# High affinity immunoglobulin epsilon receptor subunit alpha (FCER1A) in Homo sapiens

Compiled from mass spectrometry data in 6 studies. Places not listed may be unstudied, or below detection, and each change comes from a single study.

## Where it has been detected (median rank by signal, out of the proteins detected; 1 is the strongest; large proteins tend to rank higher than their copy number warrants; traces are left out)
urine: no. 560 of 1600 (2 studies, 450 to 670)
iPSC-derived microglia: no. 1800 of 6500 (1 study)
HEL cells: no. 2000 of 5500 (1 study)
skin-derived mast cells: no. 2600 of 4100 (1 study)

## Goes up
CD34-positive hematopoietic stem cells from mobilized peripheral blood of healthy donors, expanded in vitro; 14 days on 2D polystyrene vs day 0: 2.4-fold (n=4)
CD34-positive hematopoietic stem cells from mobilized peripheral blood of healthy donors, expanded in vitro; 14 days on 3D PDMS scaffolds vs day 0: 2.7-fold (n=4)